Protein content of human SW480 colorectal cancer cells (vehicle-treated) (rows 1–269 of 6469)

SW480 is a KRAS-mutant human colorectal adenocarcinoma cell line derived from a primary tumour. In this study the cells were grown in serum-containing medium and treated with DMSO for 24 hours as the vehicle control for the MEK inhibitor trametinib. Whole-cell lysates were measured by label-free data-independent acquisition.

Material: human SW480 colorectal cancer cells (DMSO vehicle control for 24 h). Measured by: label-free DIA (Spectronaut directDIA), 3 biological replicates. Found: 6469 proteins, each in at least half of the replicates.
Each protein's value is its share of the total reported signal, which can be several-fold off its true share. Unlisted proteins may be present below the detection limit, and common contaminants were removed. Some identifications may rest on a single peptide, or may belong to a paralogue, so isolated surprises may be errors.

| gene name | description | share (ppm) |
| --- | --- | --- |
| ACTB | Actin, cytoplasmic 1 | 25000 |
| TUBA1B | Tubulin alpha-1B chain | 13000 |
| H4C1 | Histone H4 | 12000 |
| EEF1A1 | Elongation factor 1-alpha 1 | 12000 |
| ANXA2 | Annexin A2 | 10000 |
| GAPDH | Glyceraldehyde-3-phosphate dehydrogenase | 9600 |
| HSP90AB1 | Heat shock protein HSP 90-beta | 9600 |
| PFN1 | Profilin-1 | 8600 |
| H1-4 | Histone H1.4 | 8000 |
| HSP90AA1 | Heat shock protein HSP 90-alpha | 7700 |
| HNRNPA2B1 | Heterogeneous nuclear ribonucleoproteins A2/B1 | 7500 |
| LDHA | L-lactate dehydrogenase A chain | 7400 |
| PKM | Pyruvate kinase PKM | 7000 |
| H1-5 | Histone H1.5 | 6900 |
| PRDX1 | Peroxiredoxin-1 | 6000 |
| TUBB4B | Tubulin beta-4B chain | 5800 |
| ALDOA | Fructose-bisphosphate aldolase A | 5600 |
| HSPD1 | 60 kDa heat shock protein, mitochondrial | 5400 |
| TUBB | Tubulin beta chain | 5200 |
| H2AC20/H2AC18 | Histone H2A type 2-C | 5100 |
| TRAP1 | Heat shock protein 75 kDa, mitochondrial | 4900 |
| HSPA8 | Heat shock cognate 71 kDa protein | 4900 |
| ENO1 | Alpha-enolase | 4800 |
| LDHB | L-lactate dehydrogenase B chain | 4600 |
| RAN | GTP-binding nuclear protein Ran | 4400 |
| H2BC5/H2BC4/H2BC18/… | Histone H2B type 1-D | 4100 |
| PPIA | Peptidyl-prolyl cis-trans isomerase A | 3900 |
| PGK1 | Phosphoglycerate kinase 1 | 3900 |
| CFL1 | Cofilin-1 | 3800 |
| HSP90B1 | Endoplasmin | 3800 |
| EEF2 | Elongation factor 2 | 3700 |
| RPS3 | Small ribosomal subunit protein uS3 | 3600 |
| RPS25 | Small ribosomal subunit protein eS25 | 3300 |
| KRT8 | Keratin, type II cytoskeletal 8 | 3300 |
| HNRNPK | Heterogeneous nuclear ribonucleoprotein K | 3300 |
| HNRNPA1 | Heterogeneous nuclear ribonucleoprotein A1 | 3300 |
| AHCY | Adenosylhomocysteinase | 3200 |
| FLNA | Filamin-A | 3100 |
| NME2 | Nucleoside diphosphate kinase B | 3100 |
| SLC1A5 | Neutral amino acid transporter B(0) | 3000 |
| TXN | Thioredoxin | 2900 |
| ANXA1 | Annexin A1 | 2800 |
| YWHAZ | 14-3-3 protein zeta/delta | 2700 |
| NPM1 | Nucleophosmin | 2600 |
| SET | Protein SET | 2600 |
| RPS19 | Small ribosomal subunit protein eS19 | 2600 |
| LMNA | Prelamin-A/C | 2600 |
| VCP | Transitional endoplasmic reticulum ATPase | 2500 |
| EEF1G | Elongation factor 1-gamma | 2500 |
| NCL | Nucleolin | 2500 |
| RPL15 | Large ribosomal subunit protein eL15 | 2400 |
| ENO3 | Beta-enolase | 2400 |
| PDIA3 | Protein disulfide-isomerase A3 | 2400 |
| RACK1 | Small ribosomal subunit protein RACK1 | 2300 |
| VDAC1 | Non-selective voltage-gated ion channel VDAC1 | 2300 |
| EIF4A1 | Eukaryotic initiation factor 4A-I | 2300 |
| PHB2 | Prohibitin-2 | 2300 |
| HNRNPU | Heterogeneous nuclear ribonucleoprotein U | 2200 |
| HSPA5 | Endoplasmic reticulum chaperone BiP | 2200 |
| ANXA5 | Annexin A5 | 2200 |
| RPL6 | Large ribosomal subunit protein eL6 | 2100 |
| YWHAE | 14-3-3 protein epsilon | 2100 |
| RPS6 | Small ribosomal subunit protein eS6 | 2100 |
| SYNCRIP | Heterogeneous nuclear ribonucleoprotein Q | 2100 |
| VIM | Vimentin | 2000 |
| TPI1 | Triosephosphate isomerase | 2000 |
| RPS18 | Small ribosomal subunit protein uS13 | 2000 |
| HSPA4 | Heat shock 70 kDa protein 4 | 2000 |
| YWHAQ | 14-3-3 protein theta | 2000 |
| HSPA9 | Stress-70 protein, mitochondrial | 2000 |
| STIP1 | Stress-induced-phosphoprotein 1 | 1900 |
| SLC25A5 | ADP/ATP translocase 2 | 1900 |
| RAB1A | Ras-related protein Rab-1A | 1900 |
| SFPQ | Splicing factor, proline- and glutamine-rich | 1900 |
| COQ6 | Ubiquinone biosynthesis monooxygenase COQ6, mitochondrial | 1900 |
| RPL14 | Large ribosomal subunit protein eL14 | 1900 |
| KRT18 | Keratin, type I cytoskeletal 18 | 1900 |
| TALDO1 | Transaldolase | 1800 |
| PHB1 | Prohibitin 1 | 1800 |
| EEF1D | Elongation factor 1-delta | 1800 |
| H3C15 | Histone H3.2 | 1700 |
| RPL7A | Large ribosomal subunit protein eL8 | 1700 |
| PSMA7 | Proteasome subunit alpha type-7 | 1700 |
| AHNAK | Neuroblast differentiation-associated protein AHNAK | 1700 |
| RDX | Radixin | 1700 |
| RPL4 | Large ribosomal subunit protein uL4 | 1600 |
| TPM4 | Tropomyosin alpha-4 chain | 1600 |
| RPS3A | Small ribosomal subunit protein eS1 | 1600 |
| CCT2 | T-complex protein 1 subunit beta | 1600 |
| P4HB | Protein disulfide-isomerase | 1600 |
| RPS13 | Small ribosomal subunit protein uS15 | 1600 |
| RPS20 | Small ribosomal subunit protein uS10 | 1600 |
| CCT6A | T-complex protein 1 subunit zeta | 1600 |
| ATP5F1A | ATP synthase F(1) complex subunit alpha, mitochondrial | 1600 |
| PCBP2 | Poly(rC)-binding protein 2 | 1600 |
| PDIA6 | Protein disulfide-isomerase A6 | 1500 |
| CCT4 | T-complex protein 1 subunit delta | 1500 |
| H1-2 | Histone H1.2 | 1500 |
| DDX5 | Probable ATP-dependent RNA helicase DDX5 | 1500 |
| CLTC | Clathrin heavy chain 1 | 1500 |
| TUBB2B | Tubulin beta-2B chain | 1500 |
| SHMT2 | Serine hydroxymethyltransferase, mitochondrial | 1500 |
| HNRNPD | Heterogeneous nuclear ribonucleoprotein D0 | 1500 |
| CALR | Calreticulin | 1500 |
| MDH2 | Malate dehydrogenase, mitochondrial | 1400 |
| RPS27A | Ubiquitin-ribosomal protein eS31 fusion protein | 1400 |
| TGM2 | Protein-glutamine gamma-glutamyltransferase 2 | 1400 |
| XRCC6 | X-ray repair cross-complementing protein 6 | 1400 |
| PA2G4 | Proliferation-associated protein 2G4 | 1400 |
| RPL27 | Large ribosomal subunit protein eL27 | 1400 |
| SUB1 | Activated RNA polymerase II transcriptional coactivator p15 | 1400 |
| VDAC2 | Non-selective voltage-gated ion channel VDAC2 | 1400 |
| YWHAB | 14-3-3 protein beta/alpha | 1400 |
| BSG | Basigin | 1400 |
| HSPE1 | 10 kDa heat shock protein, mitochondrial | 1400 |
| SLC2A3 | Solute carrier family 2, facilitated glucose transporter member 3 | 1400 |
| RPL22 | Large ribosomal subunit protein eL22 | 1400 |
| EIF5A | Eukaryotic translation initiation factor 5A-1 | 1400 |
| RPL13A | Large ribosomal subunit protein uL13 | 1300 |
| TCP1 | T-complex protein 1 subunit alpha | 1300 |
| PRDX6 | Peroxiredoxin-6 | 1300 |
| CLIC1 | Chloride intracellular channel protein 1 | 1300 |
| XRCC5 | X-ray repair cross-complementing protein 5 | 1300 |
| RPL27A | Large ribosomal subunit protein uL15 | 1300 |
| RPS9 | Small ribosomal subunit protein uS4 | 1300 |
| TUBB2A | Tubulin beta-2A chain | 1300 |
| CCT8 | T-complex protein 1 subunit theta | 1300 |
| RPL35 | Large ribosomal subunit protein uL29 | 1300 |
| S100A11 | Protein S100-A11 | 1300 |
| HNRNPH1 | Heterogeneous nuclear ribonucleoprotein H | 1300 |
| CCT3 | T-complex protein 1 subunit gamma | 1200 |
| MYH9 | Myosin-9 | 1200 |
| TPM3 | Tropomyosin alpha-3 chain | 1200 |
| HMGB1 | High mobility group protein B1 | 1200 |
| CRABP2 | Cellular retinoic acid-binding protein 2 | 1200 |
| RPS16 | Small ribosomal subunit protein uS9 | 1200 |
| RPL28 | Large ribosomal subunit protein eL28 | 1200 |
| TUFM | Elongation factor Tu, mitochondrial | 1200 |
| RPL10A | Large ribosomal subunit protein uL1 | 1200 |
| CTSZ | Cathepsin Z | 1200 |
| CANX | Calnexin | 1200 |
| PDIA4 | Protein disulfide-isomerase A4 | 1200 |
| ATP1A1 | Sodium/potassium-transporting ATPase subunit alpha-1 | 1200 |
| ANXA6 | Annexin A6 | 1200 |
| H2AZ1/H2AZ2 | Histone H2A.Z | 1200 |
| SRSF1 | Serine/arginine-rich splicing factor 1 | 1200 |
| OLA1 | Obg-like ATPase 1 | 1200 |
| RPS2 | Small ribosomal subunit protein uS5 | 1100 |
| PGD | 6-phosphogluconate dehydrogenase, decarboxylating | 1100 |
| TRIM28 | Transcription intermediary factor 1-beta | 1100 |
| RPL17 | Large ribosomal subunit protein uL22 | 1100 |
| UBA1 | Ubiquitin-like modifier-activating enzyme 1 | 1100 |
| MYL12B/MYL12A | Myosin regulatory light chain 12B | 1100 |
| PLP2 | Proteolipid protein 2 | 1100 |
| SLC3A2 | Amino acid transporter heavy chain SLC3A2 | 1100 |
| RPN1 | Dolichyl-diphosphooligosaccharide--protein glycosyltransferase subunit 1 | 1100 |
| RUVBL2 | RuvB-like 2 | 1100 |
| PSAT1 | Phosphoserine aminotransferase | 1100 |
| PPIB | Peptidyl-prolyl cis-trans isomerase B | 1100 |
| RPSA | Small ribosomal subunit protein uS2 | 1100 |
| RPL34 | Large ribosomal subunit protein eL34 | 1100 |
| HNRNPM | Heterogeneous nuclear ribonucleoprotein M | 1100 |
| DARS1 | Aspartate--tRNA ligase, cytoplasmic | 1100 |
| RPS8 | Small ribosomal subunit protein eS8 | 1000 |
| HSPH1 | Heat shock protein 105 kDa | 1000 |
| RPS14 | Small ribosomal subunit protein uS11 | 1000 |
| CCT7 | T-complex protein 1 subunit eta | 1000 |
| ATP5F1B | ATP synthase F(1) complex subunit beta, mitochondrial | 1000 |
| RPLP0 | Large ribosomal subunit protein uL10 | 1000 |
| RPL13 | Large ribosomal subunit protein eL13 | 1000 |
| FASN | Fatty acid synthase | 1000 |
| DDX3X | ATP-dependent RNA helicase DDX3X | 1000 |
| GDI2 | Rab GDP dissociation inhibitor beta | 1000 |
| RAB6A | Ras-related protein Rab-6A | 1000 |
| FKBP4 | Peptidyl-prolyl cis-trans isomerase FKBP4 | 980 |
| DHX9 | ATP-dependent RNA helicase A | 980 |
| RPS28 | Small ribosomal subunit protein eS28 | 980 |
| NONO | Non-POU domain-containing octamer-binding protein | 970 |
| RPL7 | Large ribosomal subunit protein uL30 | 970 |
| ARPC4 | Actin-related protein 2/3 complex subunit 4 | 960 |
| CROCC | Rootletin | 950 |
| KPNB1 | Importin subunit beta-1 | 950 |
| LMNB1 | Lamin-B1 | 930 |
| RPL26L1 | Ribosomal protein uL24-like | 920 |
| PABPC1 | Polyadenylate-binding protein 1 | 910 |
| DDX39B | Spliceosome RNA helicase DDX39B | 910 |
| GARS1 | Glycine--tRNA ligase | 900 |
| LASP1 | LIM and SH3 domain protein 1 | 900 |
| RPS23 | Small ribosomal subunit protein uS12 | 890 |
| PTGES3 | Prostaglandin E synthase 3 | 870 |
| ACTN1 | Alpha-actinin-1 | 860 |
| RPL5 | Large ribosomal subunit protein uL18 | 860 |
| CNN2 | Calponin-2 | 860 |
| ACTN4 | Alpha-actinin-4 | 860 |
| PSMC1 | 26S proteasome regulatory subunit 4 | 860 |
| TMSB10 | Thymosin beta-10 | 850 |
| RPS15A | Small ribosomal subunit protein uS8 | 840 |
| LRPPRC | Leucine-rich PPR motif-containing protein, mitochondrial | 840 |
| GNB2 | Guanine nucleotide-binding protein G(I)/G(S)/G(T) subunit beta-2 | 840 |
| SND1 | Staphylococcal nuclease domain-containing protein 1 | 830 |
| RPS4X | Small ribosomal subunit protein eS4, X isoform | 830 |
| SSB | Lupus La protein | 830 |
| YWHAG | 14-3-3 protein gamma | 820 |
| GPI | Glucose-6-phosphate isomerase | 810 |
| RPL12 | Large ribosomal subunit protein uL11 | 810 |
| EZR | Ezrin | 810 |
| FLNB | Filamin-B | 800 |
| IGF2BP1 | Insulin-like growth factor 2 mRNA-binding protein 1 | 800 |
| ARF4 | ADP-ribosylation factor 4 | 800 |
| SUMO3 | Small ubiquitin-related modifier 3 | 800 |
| SF3B2 | Splicing factor 3B subunit 2 | 790 |
| RPL11 | Large ribosomal subunit protein uL5 | 790 |
| RAB5C | Ras-related protein Rab-5C | 790 |
| PTBP1 | Polypyrimidine tract-binding protein 1 | 790 |
| HNRNPL | Heterogeneous nuclear ribonucleoprotein L | 790 |
| MSN | Moesin | 780 |
| PGAM1 | Phosphoglycerate mutase 1 | 780 |
| IDH1 | Isocitrate dehydrogenase [NADP] cytoplasmic | 780 |
| HSPA1A/HSPA1B | Heat shock 70 kDa protein 1A | 780 |
| RPL9 | Large ribosomal subunit protein uL6 | 780 |
| HNRNPA3 | Heterogeneous nuclear ribonucleoprotein A3 | 770 |
| PSMA4 | Proteasome subunit alpha type-4 | 770 |
| RAB7A | Ras-related protein Rab-7a | 760 |
| GSTO1 | Glutathione S-transferase omega-1 | 760 |
| SERPINH1 | Serpin H1 | 760 |
| RPL18 | Large ribosomal subunit protein eL18 | 760 |
| TKT | Transketolase | 760 |
| RANBP1 | Ran-specific GTPase-activating protein | 760 |
| PAICS | Bifunctional phosphoribosylaminoimidazole carboxylase/phosphoribosylaminoimidazole succinocarboxamide synthetase | 750 |
| HSPB1 | Heat shock protein beta-1 | 750 |
| PEDS1-UBE2V1 | HCG2044781 | 740 |
| ST13 | Hsc70-interacting protein | 740 |
| RALY | RNA-binding protein Raly | 740 |
| SLC2A1 | Solute carrier family 2, facilitated glucose transporter member 1 | 740 |
| RPL10 | Large ribosomal subunit protein uL16 | 740 |
| RTN4 | Reticulon-4 | 730 |
| GSTP1 | Glutathione S-transferase P | 730 |
| PRDX2 | Peroxiredoxin-2 | 720 |
| STOML2 | Stomatin-like protein 2, mitochondrial | 720 |
| IMMT | MICOS complex subunit MIC60 | 720 |
| ATIC | Bifunctional purine biosynthesis protein ATIC | 710 |
| IMPDH2 | Inosine-5'-monophosphate dehydrogenase 2 | 710 |
| TMPO | Lamina-associated polypeptide 2, isoforms beta/gamma | 710 |
| NUDC | Nuclear migration protein nudC | 700 |
| RPLP2 | Large ribosomal subunit protein P2 | 700 |
| ARF1 | ADP-ribosylation factor 1 | 700 |
| SPTBN1 | Spectrin beta chain, non-erythrocytic 1 | 700 |
| GOT2 | Aspartate aminotransferase, mitochondrial | 690 |
| TUBA1C | Tubulin alpha-1C chain | 690 |
| CCT5 | T-complex protein 1 subunit epsilon | 690 |
| SNRPD2 | Small nuclear ribonucleoprotein Sm D2 | 680 |
| RUVBL1 | RuvB-like 1 | 680 |
| RPL38 | Large ribosomal subunit protein eL38 | 680 |
| NAP1L4 | Nucleosome assembly protein 1-like 4 | 680 |
| RPL23 | Large ribosomal subunit protein uL14 | 670 |
| APMAP | Adipocyte plasma membrane-associated protein | 660 |
| HNRNPC | Heterogeneous nuclear ribonucleoproteins C1/C2 | 660 |
| RPS10 | Small ribosomal subunit protein eS10 | 650 |
| SPTAN1 | Spectrin alpha chain, non-erythrocytic 1 | 650 |
| PSMA6 | Proteasome subunit alpha type-6 | 650 |
| SERBP1 | SERPINE1 mRNA-binding protein 1 | 650 |
| CSE1L | Exportin-2 | 640 |
| PDAP1 | 28 kDa heat- and acid-stable phosphoprotein | 640 |
| G3BP1 | Ras GTPase-activating protein-binding protein 1 | 640 |
| BCAP31 | B-cell receptor-associated protein 31 | 640 |
| ACLY | ATP-citrate synthase | 640 |
| PHGDH | D-3-phosphoglycerate dehydrogenase | 640 |
| MYL6 | Myosin light polypeptide 6 | 640 |
| ANP32B | Acidic leucine-rich nuclear phosphoprotein 32 family member B | 630 |

Actin, tubulin, elongation factor 1-alpha, glycolytic enzymes, HSP90 and core and linker histones dominate, as in most cultured cells. Annexins A1 and A2, profilin and filamin A rank high, while keratin 8 sits lower than the leading cytoskeletal and metabolic proteins, in line with the less strongly epithelial character often described for this line.